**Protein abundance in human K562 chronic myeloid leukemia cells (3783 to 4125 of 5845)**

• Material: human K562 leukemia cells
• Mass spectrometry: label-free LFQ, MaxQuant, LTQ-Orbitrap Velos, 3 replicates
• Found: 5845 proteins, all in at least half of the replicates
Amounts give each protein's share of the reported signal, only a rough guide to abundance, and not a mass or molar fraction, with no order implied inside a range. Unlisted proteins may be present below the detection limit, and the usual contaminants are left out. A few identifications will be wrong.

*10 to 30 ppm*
• ABHD16A – Phosphatidylserine lipase ABHD16A [O95870]
• ACBD5 – Acyl-CoA-binding domain-containing protein 5 [Q5T8D3]
• ACBD6 – Acyl-CoA-binding domain-containing protein 6 [Q9BR61]
• ACTL8 – Actin-like protein 8 [Q9H568]
• ACTR1B – Beta-centractin [P42025]
• ACTR5 – Actin-related protein 5 [Q9H9F9]
• ACYP1 – Acylphosphatase-1 [P07311]
• AGO3 – Protein argonaute-3 [Q9H9G7]
• AGPAT3 – 1-acyl-sn-glycerol-3-phosphate acyltransferase gamma [Q9NRZ7]
• AKAP11 – A-kinase anchor protein 11 [Q9UKA4]
• ALKBH8 – tRNA (carboxymethyluridine(34)-5-O)-methyltransferase ALKBH8 [Q96BT7]
• ANKRD13A – Ankyrin repeat domain-containing protein 13A [Q8IZ07]
• ANTXR2 – Anthrax toxin receptor 2 [P58335]
• APLP2 – Amyloid beta precursor like protein 2 [Q06481]
• ARFGAP1 – ADP-ribosylation factor GTPase-activating protein 1 [Q8N6T3]
• ARHGAP22 – Rho GTPase-activating protein 22 [Q7Z5H3]
• ARHGAP35 – Rho GTPase-activating protein 35 [Q9NRY4]
• ARHGEF10 – Rho guanine nucleotide exchange factor 10 [O15013]
• ARHGEF12 – Rho guanine nucleotide exchange factor 12 [Q9NZN5]
• ARPC1A – Actin-related protein 2/3 complex subunit 1A [Q92747]
• ASCC2 – Activating signal cointegrator 1 complex subunit 2 [Q9H1I8]
• ASPSCR1 – Tether containing UBX domain for GLUT4 [Q9BZE9]
• ATF2 – Cyclic AMP-dependent transcription factor ATF-2 [P15336]
• ATG2A – Autophagy-related protein 2 homolog A [Q2TAZ0]
• ATP13A3 – Polyamine-transporting ATPase 13A3 [Q9H7F0]
• ATP1B1 – Sodium/potassium-transporting ATPase subunit beta-1 [P05026]
• ATP6V1F – V-type proton ATPase subunit F [Q16864]
• AUP1 – Lipid droplet-regulating VLDL assembly factor AUP1 [Q9Y679]
• B4DDJ2 – cDNA FLJ59459, highly similar to WW domain-binding protein 2
• B4DN80 – Peptidyl-prolyl cis-trans isomerase
• BAG4 – BAG family molecular chaperone regulator 4 [O95429]
• BCL2L1 – Bcl-2-like protein 1 [Q07817]
• BET1 – BET1 homolog [O15155]
• BLOC1S1 – Biogenesis of lysosome-related organelles complex 1 subunit 1 [P78537]
• BNIP1 – Vesicle transport protein SEC20 [Q12981]
• BPNT2 – Golgi-resident adenosine 3',5'-bisphosphate 3'-phosphatase [Q9NX62]
• BRD8 – Bromodomain-containing protein 8 [Q9H0E9]
• BRD9 – Bromodomain-containing protein 9 [Q9H8M2]
• C2CD5 – C2 domain-containing protein 5 [Q86YS7]
• CAMK2G – Calcium/calmodulin-dependent protein kinase type II subunit gamma [Q13555]
• CAMKK2 – Calcium/calmodulin-dependent protein kinase kinase 2 [Q96RR4]
• CAND2 – Cullin-associated NEDD8-dissociated protein 2 [O75155]
• CASP8 – Caspase-8 [Q14790]
• CBL – E3 ubiquitin-protein ligase CBL [P22681]
• CCDC22 – Coiled-coil domain-containing protein 22 [O60826]
• CCDC51 – Mitochondrial potassium channel [Q96ER9]
• CCDC88A – Girdin [Q3V6T2]
• CCNB2 – G2/mitotic-specific cyclin-B2 [O95067]
• CD46 – Membrane cofactor protein [P15529]
• CDC37L1 – Hsp90 co-chaperone Cdc37-like 1 [Q7L3B6]
• CDC7 – Cell division cycle 7-related protein kinase [O00311]
• CDK13 – Cyclin-dependent kinase 13 [Q14004]
• CDKN2AIP – CDKN2A-interacting protein [Q9NXV6]
• CDR2L – Cerebellar degeneration-related protein 2-like [Q86X02]
• CEP85 – Centrosomal protein of 85 kDa [Q6P2H3]
• CHD7 – Chromodomain-helicase-DNA-binding protein 7 [Q9P2D1]
• CHMP3 – Charged multivesicular body protein 3 [Q9Y3E7]
• CIAO3 – Cytosolic iron-sulfur assembly component 3 [Q9H6Q4]
• CLIP1 – CAP-Gly domain-containing linker protein 1 [P30622]
• CNPY4 – Protein canopy homolog 4 [Q8N129]
• COG1 – Conserved oligomeric Golgi complex subunit 1 [Q8WTW3]
• COG4 – Conserved oligomeric Golgi complex subunit 4 [Q9H9E3]
• COG8 – Conserved oligomeric Golgi complex subunit 8 [Q96MW5]
• COL15A1 – Collagen alpha-1(XV) chain [P39059]
• COMMD4 – COMM domain-containing protein 4 [Q9H0A8]
• COQ8A – Atypical kinase COQ8A, mitochondrial [Q8NI60]
• CPA4 – Carboxypeptidase A4 [Q9UI42]
• CPPED1 – Serine/threonine-protein phosphatase CPPED1 [Q9BRF8]
• CRABP2 – Cellular retinoic acid-binding protein 2 [P29373]
• CYBA – Cytochrome b-245 light chain [P13498]
• DAG1 – Dystroglycan 1 [Q14118]
• DCAF11 – DDB1- and CUL4-associated factor 11 [Q8TEB1]
• DCAF8 – DDB1- and CUL4-associated factor 8 [Q5TAQ9]
• DDAH1 – N(G),N(G)-dimethylarginine dimethylaminohydrolase 1 [O94760]
• DDX55 – ATP-dependent RNA helicase DDX55 [Q8NHQ9]
• DDX59 – Probable ATP-dependent RNA helicase DDX59 [Q5T1V6]
• DENND4A – C-myc promoter-binding protein [Q7Z401]
• DHX40 – Probable ATP-dependent RNA helicase DHX40 [Q8IX18]
• DNAJC5 – DnaJ homolog subfamily C member 5 [Q9H3Z4]
• DPH5 – Diphthine methyl ester synthase [Q9H2P9]
• DPY19L1 – Protein C-mannosyl-transferase DPY19L1 [Q2PZI1]
• DRAP1 – Dr1-associated corepressor [Q14919]
• DSCC1 – Sister chromatid cohesion protein DCC1 [Q9BVC3]
• DUSP3 – Dual specificity protein phosphatase 3 [P51452]
• DUSP9 – Dual specificity protein phosphatase 9 [Q99956]
• DYNC2LI1 – Cytoplasmic dynein 2 light intermediate chain 1 [Q8TCX1]
• DYNLL2 – Dynein light chain 2, cytoplasmic [Q96FJ2]
• EHHADH – Peroxisomal bifunctional enzyme [Q08426]
• ELMO2 – Engulfment and cell motility protein 2 [Q96JJ3]
• ELMOD2 – ELMO domain-containing protein 2 [Q8IZ81]
• ELOA – Elongin-A [Q14241]
• ELOVL5 – Very long chain fatty acid elongase 5 [Q9NYP7]
• ELP5 – Elongator complex protein 5 [Q8TE02]
• EML2 – Echinoderm microtubule-associated protein-like 2 [O95834]
• ENDOD1 – Endonuclease domain-containing 1 protein [O94919]
• ENOSF1 – Mitochondrial enolase superfamily member 1 [Q7L5Y1]
• EPC1 – Enhancer of polycomb homolog 1 [Q9H2F5]
• ERAL1 – GTPase Era, mitochondrial [O75616]
• EXOC6 – Exocyst complex component 6 [Q8TAG9]
• EXOSC4 – Exosome complex component RRP41 [Q9NPD3]
• FAM120B – Constitutive coactivator of peroxisome proliferator-activated receptor gamma [Q96EK7]
• FBXL20 – F-box/LRR-repeat protein 20 [Q96IG2]
• FBXO38 – F-box only protein 38 [Q6PIJ6]
• FBXW11 – F-box/WD repeat-containing protein 11 [Q9UKB1]
• FBXW8 – F-box/WD repeat-containing protein 8 [Q8N3Y1]
• FER – Tyrosine-protein kinase Fer [P16591]
• FRA10AC1 – Protein FRA10AC1 [Q70Z53]
• FSAF1 – 40S small subunit processome assembly factor 1 [Q8NDD1]
• GABARAPL2 – Gamma-aminobutyric acid receptor-associated protein-like 2 [P60520]
• GATAD2B – Transcriptional repressor p66-beta [Q8WXI9]
• GCFC2 – Intron Large complex component GCFC2 [P16383]
• GCLC – Glutamate--cysteine ligase catalytic subunit [P48506]
• GIGYF1 – GRB10-interacting GYF protein 1 [O75420]
• GINS3 – DNA replication complex GINS protein PSF3 [Q9BRX5]
• GMPR – GMP reductase 1 [P36959]
• GNPDA2 – Glucosamine-6-phosphate deaminase 2 [Q8TDQ7]
• GOSR1 – Golgi SNAP receptor complex member 1 [O95249]
• GPR89A/GPR89B – Golgi pH regulator A [B7ZAQ6]
• GRIPAP1 – GRIP1-associated protein 1 [Q4V328]
• GSN – Gelsolin [P06396]
• HAUS4 – HAUS augmin-like complex subunit 4 [Q9H6D7]
• HAUS6 – HAUS augmin-like complex subunit 6 [Q7Z4H7]
• HAUS8 – HAUS augmin-like complex subunit 8 [Q9BT25]
• HBQ1 – Hemoglobin subunit theta-1 [P09105]
• HDGFL3 – Hepatoma-derived growth factor-related protein 3 [Q9Y3E1]
• HINT3 – Adenosine 5'-monophosphoramidase HINT3 [Q9NQE9]
• HLTF – Helicase-like transcription factor [Q14527]
• HPCAL1/HPCA – Hippocalcin-like protein 1 [P37235]
• HPF1 – Histone PARylation factor 1 [Q9NWY4]
• HSPBP1 – Hsp70-binding protein 1 [Q9NZL4]
• HSPG2 – Basement membrane-specific heparan sulfate proteoglycan core protein [P98160]
• HTRA2 – Serine protease HTRA2, mitochondrial [O43464]
• IFT74 – Intraflagellar transport protein 74 homolog [Q96LB3]
• IGBP1 – Immunoglobulin-binding protein 1 [P78318]
• IKBKG – NF-kappa-B essential modulator [Q9Y6K9]
• INPP5B – Type II inositol 1,4,5-trisphosphate 5-phosphatase [P32019]
• IRAK1 – Interleukin-1 receptor-associated kinase 1 [P51617]
• ITSN2 – Intersectin-2 [Q9NZM3]
• KAT6A – Histone acetyltransferase KAT6A [Q92794]
• KCTD15 – BTB/POZ domain-containing protein KCTD15 [Q96SI1]
• KDM2B – Lysine-specific demethylase 2B [Q8NHM5]
• LACTB – Serine beta-lactamase-like protein LACTB, mitochondrial [P83111]
• LAMP1 – Lysosome-associated membrane glycoprotein 1 [P11279]
• LEO1 – RNA polymerase-associated protein LEO1 [Q8WVC0]
• LIAS – Lipoyl synthase, mitochondrial [O43766]
• LIN28B – Protein lin-28 homolog B [Q6ZN17]
• LPIN1 – Phosphatidate phosphatase LPIN1 [Q14693]
• LRRC8C – Volume-regulated anion channel subunit LRRC8C [Q8TDW0]
• MADD – MAP kinase-activating death domain protein [Q8WXG6]
• MAGEB1 – Melanoma-associated antigen B1 [P43366]
• MAP2K3 – Dual specificity mitogen-activated protein kinase kinase 3 [P46734]
• MAP2K7 – Dual specificity mitogen-activated protein kinase kinase 7 [O14733]
• MASTL – Serine/threonine-protein kinase greatwall [Q96GX5]
• MBD2 – Methyl-CpG-binding domain protein 2 [Q9UBB5]
• MBLAC2 – Acyl-coenzyme A thioesterase MBLAC2 [Q68D91]
• MCAT – Malonyl-CoA-acyl carrier protein transacylase, mitochondrial [Q8IVS2]
• MEF2D – Myocyte-specific enhancer factor 2D [Q14814]
• METTL8 – tRNA N(3)-cytidine methyltransferase METTL8, mitochondrial [Q9H825]
• MFGE8 – Lactadherin [Q08431]
• MICAL3 – [F-actin]-monooxygenase MICAL3 [Q7RTP6]
• MICU2 – Calcium uptake protein 2, mitochondrial [Q8IYU8]
• MIF4GD – MIF4G domain-containing protein [A9UHW6]
• MINDY3 – Ubiquitin carboxyl-terminal hydrolase MINDY-3 [Q9H8M7]
• MLLT11 – Protein AF1q [Q13015]
• MLST8 – Target of rapamycin complex subunit LST8 [Q9BVC4]
• MND1 – Meiotic nuclear division protein 1 homolog [Q9BWT6]
• MOCS2 – Molybdopterin synthase catalytic subunit [O96007]
• MOCS3 – Adenylyltransferase and sulfurtransferase MOCS3 [O95396]
• MPI – Mannose-6-phosphate isomerase [P34949]
• MPRIP – Myosin phosphatase Rho-interacting protein [Q6WCQ1]
• MRPL17 – Large ribosomal subunit protein bL17m [Q9NRX2]
• MRPL21 – Large ribosomal subunit protein bL21m [Q7Z2W9]
• MRPL35 – Large ribosomal subunit protein bL35m [Q9NZE8]
• MRPL43 – Large ribosomal subunit protein mL43 [Q8N983]
• MRPS24 – Small ribosomal subunit protein uS3m [Q96EL2]
• MTA3 – Metastasis-associated protein MTA3 [Q9BTC8]
• MTMR1 – Phosphatidylinositol-3-phosphate phosphatase MTMR1 [Q13613]
• MUL1 – Mitochondrial ubiquitin ligase activator of NFKB 1 [Q969V5]
• MVB12A – Multivesicular body subunit 12A [Q96EY5]
• MYBL2 – Myb-related protein B [P10244]
• MYO1B – Unconventional myosin-Ib [O43795]
• NAA16 – N-alpha-acetyltransferase 16, NatA auxiliary subunit [Q6N069]
• NCK1 – SH2/SH3 adapter protein NCK1 [P16333]
• NCOA7 – Nuclear receptor coactivator 7 [Q8NI08]
• NDUFAF1 – Complex I intermediate-associated protein 30, mitochondrial [Q9Y375]
• NDUFAF7 – Protein arginine methyltransferase NDUFAF7, mitochondrial [Q7L592]
• NDUFB4 – NADH dehydrogenase [ubiquinone] 1 beta subcomplex subunit 4 [O95168]
• NDUFV3 – NADH dehydrogenase [ubiquinone] flavoprotein 3, mitochondrial [P56181]
• NHERF2 – Na(+)/H(+) exchange regulatory cofactor NHE-RF2 [Q15599]
• NMRAL1 – NmrA-like family domain-containing protein 1 [Q9HBL8]
• NPRL3 – GATOR1 complex protein NPRL3 [Q12980]
• NSMAF – Protein FAN [Q92636]
• NTHL1 – Endonuclease III-like protein 1 [P78549]
• NUDT1 – Oxidized purine nucleoside triphosphate hydrolase [P36639]
• NUDT19 – Acyl-coenzyme A diphosphatase NUDT19 [A8MXV4]
• OBSL1 – Obscurin-like protein 1 [O75147]
• OCIAD2 – OCIA domain-containing protein 2 [Q56VL3]
• OGFOD3 – 2-oxoglutarate and iron-dependent oxygenase domain-containing protein 3 [Q6PK18]
• ORC1 – Origin recognition complex subunit 1 [Q13415]
• OS9 – Protein OS-9 [Q13438]
• OSBP2 – Oxysterol-binding protein 2 [Q969R2]
• OSBPL6 – Oxysterol-binding protein-related protein 6 [Q9BZF3]
• OXR1 – Oxidation resistance protein 1 [Q8N573]
• P3H1 – Prolyl 3-hydroxylase 1 [Q32P28]
• P4HA2 – Prolyl 4-hydroxylase subunit alpha-2 [O15460]
• PAPOLG – Poly(A) polymerase gamma [Q9BWT3]
• PARS2 – Probable proline--tRNA ligase, mitochondrial [Q7L3T8]
• PAXIP1 – PAX-interacting protein 1 [Q6ZW49]
• PCGF1 – Polycomb group RING finger protein 1 [Q9BSM1]
• PDCD7 – Programmed cell death protein 7 [Q8N8D1]
• PDK1 – [Pyruvate dehydrogenase (acetyl-transferring)] kinase isozyme 1, mitochondrial [Q15118]
• PEF1 – Peflin [Q9UBV8]
• PEX1 – Peroxisomal ATPase PEX1 [O43933]
• PEX5 – Peroxisomal targeting signal 1 receptor [P50542]
• PEX7 – Peroxisomal targeting signal 2 receptor [O00628]
• PFDN1 – Prefoldin subunit 1 [O60925]
• PGM1 – Phosphoglucomutase-1 [P36871]
• PGPEP1 – Pyroglutamyl-peptidase 1 [Q9NXJ5]
• PHKA1 – Phosphorylase b kinase regulatory subunit alpha, skeletal muscle isoform [P46020]
• PIGG – GPI ethanolamine phosphate transferase 2, catalytic subunit [Q5H8A4]
• PIGU – GPI-anchor transamidase component PIGU [Q9H490]
• PLD6 – Mitochondrial cardiolipin hydrolase [Q8N2A8]
• PLEKHF1 – Pleckstrin homology domain-containing family F member 1 [Q96S99]
• PNKD – Probable thioesterase PNKD [Q8N490]
• PNKP – Bifunctional polynucleotide phosphatase/kinase [Q96T60]
• PNPLA6 – Patatin-like phospholipase domain-containing protein 6 [Q8IY17]
• PPP1CC – Serine/threonine-protein phosphatase PP1-gamma catalytic subunit [P36873]
• PRKCQ – Protein kinase C theta type [Q04759]
• PRKD2 – Serine/threonine-protein kinase D2 [Q9BZL6]
• PRMT6 – Protein arginine N-methyltransferase 6 [Q96LA8]
• PTGR2 – Prostaglandin reductase 2 [Q8N8N7]
• PTPRF – Receptor-type tyrosine-protein phosphatase F [P10586]
• PYM1 – Partner of Y14 and mago [Q9BRP8]
• QTRT1 – Queuine tRNA-ribosyltransferase catalytic subunit 1 [Q9BXR0]
• RAB12 – Ras-related protein Rab-12 [Q6IQ22]
• RAB31 – Ras-related protein Rab-31 [Q13636]
• RAB5B – Ras-related protein Rab-5B [P61020]
• RABIF – Guanine nucleotide exchange factor MSS4 [P47224]
• RABL3 – Rab-like protein 3 [Q5HYI8]
• RACGAP1 – Rac GTPase-activating protein 1 [Q9H0H5]
• RAD54B – DNA repair and recombination protein RAD54B [Q9Y620]
• RAF1 – RAF proto-oncogene serine/threonine-protein kinase [P04049]
• RAMAC – RNA guanine-N7 methyltransferase activating subunit [Q9BTL3]
• RAP1A – Ras-related protein Rap-1A [P62834]
• RASA3 – Ras GTPase-activating protein 3 [Q14644]
• RBMX2 – RNA-binding motif protein, X-linked 2 [Q9Y388]
• RELA – Transcription factor p65 [Q04206]
• RELN – Reelin [P78509]
• RETSAT – All-trans-retinol 13,14-reductase [Q6NUM9]
• RFXANK – DNA-binding protein RFXANK [O14593]
• RGPD3 – RanBP2-like and GRIP domain-containing protein 3 [A6NKT7]
• RIPOR1 – Rho family-interacting cell polarization regulator 1 [Q6ZS17]
• RNF113A – E3 ubiquitin-protein ligase RNF113A [O15541]
• RNF123 – E3 ubiquitin-protein ligase RNF123 [Q5XPI4]
• RNF169 – E3 ubiquitin-protein ligase RNF169 [Q8NCN4]
• RPS29 – Small ribosomal subunit protein uS14 [P62273]
• RPS6KA5 – Ribosomal protein S6 kinase alpha-5 [O75582]
• RPS6KB1 – Ribosomal protein S6 kinase beta-1 [P23443]
• RUFY3 – Protein RUFY3 [Q7L099]
• RWDD4 – RWD domain-containing protein 4 [Q6NW29]
• RXRB – Retinoic acid receptor RXR-beta [P28702]
• S100A13 – Protein S100-A13 [Q99584]
• SALL2 – Sal-like protein 2 [Q9Y467]
• SAR1B – Small COPII coat GTPase SAR1B [Q9Y6B6]
• SARS2 – Serine--tRNA ligase, mitochondrial [Q9NP81]
• SASS6 – Spindle assembly abnormal protein 6 homolog [Q6UVJ0]
• SBF1 – Myotubularin-related protein 5 [O95248]
• SEC11C – Signal peptidase complex catalytic subunit SEC11C [Q9BY50]
• SERGEF – Secretion-regulating guanine nucleotide exchange factor [Q9UGK8]
• SF3B5 – Splicing factor 3B subunit 5 [Q9BWJ5]
• SFXN4 – Sideroflexin-4 [Q6P4A7]
• SGPL1 – Sphingosine-1-phosphate lyase 1 [O95470]
• SKP2 – S-phase kinase-associated protein 2 [Q13309]
• SLC33A1 – Acetyl-coenzyme A transporter 1 [O00400]
• SMARCA1 – SWI/SNF-related matrix-associated actin-dependent regulator of chromatin subfamily A member 1 [P28370]
• SMC6 – Structural maintenance of chromosomes protein 6 [Q96SB8]
• SNRPE – Small nuclear ribonucleoprotein E [P62304]
• SNX8 – Sorting nexin-8 [Q9Y5X2]
• SORBS1 – Sorbin and SH3 domain-containing protein 1 [Q9BX66]
• SPAST – Spastin [Q9UBP0]
• SPCS3 – Signal peptidase complex subunit 3 [P61009]
• SPG21 – Maspardin [Q9NZD8]
• SPNS1 – Protein spinster homolog 1 [Q9H2V7]
• SRFBP1 – Serum response factor-binding protein 1 [Q8NEF9]
• STAT2 – Signal transducer and activator of transcription 2 [P52630]
• STX16 – Syntaxin-16 [O14662]
• SUCLG1 – Succinate--CoA ligase [ADP/GDP-forming] subunit alpha, mitochondrial [P53597]
• SUPT7L – STAGA complex 65 subunit gamma [O94864]
• SURF4 – Surfeit locus protein 4 [O15260]
• SYNE2 – Nesprin-2 [Q8WXH0]
• SYNJ1 – Synaptojanin-1 [O43426]
• TACC1 – Transforming acidic coiled-coil-containing protein 1 [O75410]
• TANGO6 – Transport and Golgi organization protein 6 homolog [Q9C0B7]
• TAX1BP1 – Tax1-binding protein 1 [Q86VP1]
• TCF20 – Transcription factor 20 [Q9UGU0]
• TERF2 – Telomeric repeat-binding factor 2 [Q15554]
• TERF2IP – Telomeric repeat-binding factor 2-interacting protein 1 [Q9NYB0]
• TGFBR1 – TGF-beta receptor type-1 [P36897]
• TMED8 – Protein TMED8 [Q6PL24]
• TMEM11 – Transmembrane protein 11, mitochondrial [P17152]
• TMEM192 – Transmembrane protein 192 [Q8IY95]
• TMEM205 – Transmembrane protein 205 [Q6UW68]
• TNRC6B – Trinucleotide repeat-containing gene 6B protein [Q9UPQ9]
• TP53BP2 – Apoptosis-stimulating of p53 protein 2 [Q13625]
• TPD52L1 – Tumor protein D53 [Q16890]
• TRAPPC1 – Trafficking protein particle complex subunit 1 [Q9Y5R8]
• TRIM21 – E3 ubiquitin-protein ligase TRIM21 [P19474]
• TRIM32 – E3 ubiquitin-protein ligase TRIM32 [Q13049]
• TRMT12 – tRNA wybutosine-synthesizing protein 2 homolog [Q53H54]
• TRMT2B – tRNA (uracil-5-)-methyltransferase homolog B [Q96GJ1]
• TSR3 – 18S rRNA aminocarboxypropyltransferase [Q9UJK0]
• TTC14 – Tetratricopeptide repeat protein 14 [Q96N46]
• TTC21B – Tetratricopeptide repeat protein 21B [Q7Z4L5]
• UBAC1 – Ubiquitin-associated domain-containing protein 1 [Q9BSL1]
• UBE2R2 – Ubiquitin-conjugating enzyme E2 R2 [Q712K3]
• UBE2Z – Ubiquitin-conjugating enzyme E2 Z [Q9H832]
• UBL7 – Ubiquitin-like protein 7 [Q96S82]
• UBXN4 – UBX domain-containing protein 4 [Q92575]
• UNC119B – Protein unc-119 homolog B [A6NIH7]
• USP20 – Ubiquitin carboxyl-terminal hydrolase 20 [Q9Y2K6]
• USP22 – Ubiquitin carboxyl-terminal hydrolase 22 [Q9UPT9]
• USP36 – Ubiquitin carboxyl-terminal hydrolase 36 [Q9P275]
• UTP23 – rRNA-processing protein UTP23 homolog [Q9BRU9]
• UVRAG – UV radiation resistance-associated gene protein [Q9P2Y5]
• VARS2 – Valine--tRNA ligase, mitochondrial [Q5ST30]
• VIPAS39 – Spermatogenesis-defective protein 39 homolog [Q9H9C1]
• VPS36 – Vacuolar protein-sorting-associated protein 36 [Q86VN1]
• VPS53 – Vacuolar protein sorting-associated protein 53 homolog [Q5VIR6]
• WASF1 – Actin-binding protein WASF1 [Q92558]
• WBP4 – WW domain-binding protein 4 [O75554]
• WDR33 – pre-mRNA 3' end processing protein WDR33 [Q9C0J8]
• WDSUB1 – WD repeat, SAM and U-box domain-containing protein 1 [Q8N9V3]
• WWP2 – NEDD4-like E3 ubiquitin-protein ligase WWP2 [O00308]
• XPR1 – Solute carrier family 53 member 1 [Q9UBH6]
• YIF1B – Protein YIF1B [Q5BJH7]
• YTHDC1 – YTH domain-containing protein 1 [Q96MU7]
• YTHDF1 – YTH domain-containing family protein 1 [Q9BYJ9]
• ZC3H14 – Zinc finger CCCH domain-containing protein 14 [Q6PJT7]
• ZFYVE19 – Abscission/NoCut checkpoint regulator [Q96K21]
• ZGPAT – Zinc finger CCCH-type with G patch domain-containing protein [Q8N5A5]
• ZMYM2 – Zinc finger MYM-type protein 2 [Q9UBW7]
• ZNF148 – Zinc finger protein 148 [Q9UQR1]
• ZNHIT2 – Zinc finger HIT domain-containing protein 2 [Q9UHR6]